== PGF (Placenta growth factor) in Homo sapiens ==

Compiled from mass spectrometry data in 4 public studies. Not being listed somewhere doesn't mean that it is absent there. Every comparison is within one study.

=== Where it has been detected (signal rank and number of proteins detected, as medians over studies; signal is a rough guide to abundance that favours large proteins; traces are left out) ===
- placenta barrier model: #4900 of 7000 (1 study)

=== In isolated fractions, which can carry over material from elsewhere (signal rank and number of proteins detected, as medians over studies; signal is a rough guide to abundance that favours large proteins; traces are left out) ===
- NB-19 cells, culture medium: #100 of 750 (1 study)
- Kelly cells, culture medium: #160 of 690 (1 study)
- JEG-3 cells, extracellular vesicles: #320 of 1600 (1 study)
- JEG-3 cells, extracellular vesicles (Homo sapiens with Zika virus): #470 of 1600 (1 study)

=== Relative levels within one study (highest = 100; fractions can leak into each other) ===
- NCI-H1975 cells culture medium 100, NCI-H23 cells culture medium 24